# Signal recognition particle 9 kDa protein (Srp9) in Drosophila melanogaster

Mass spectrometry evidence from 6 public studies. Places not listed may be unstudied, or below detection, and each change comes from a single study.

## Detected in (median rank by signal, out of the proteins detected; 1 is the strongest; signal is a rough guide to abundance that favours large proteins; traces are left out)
- male accessory gland  #800 of 1500 (1 study)
- S2 cells (Drosophila melanogaster with Cricket paralysis virus)  #890 of 1400 (1 study)
- S2 cells  #910 of 1400 (1 study)
- testis  #2900 of 5700 (1 study)

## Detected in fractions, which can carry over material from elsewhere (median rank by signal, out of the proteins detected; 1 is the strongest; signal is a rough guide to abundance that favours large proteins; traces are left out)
- L2-4 cells, chromatin  #940 of 3400 (1 study)

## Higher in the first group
- Drosophila S2R+ cells; Fl(2)d knockdown vs lacZ control knockdown: 2x (n=4)

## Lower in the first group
- Drosophila melanogaster prepupae; Lsp2 knockdown vs control: 1.5x (n=6)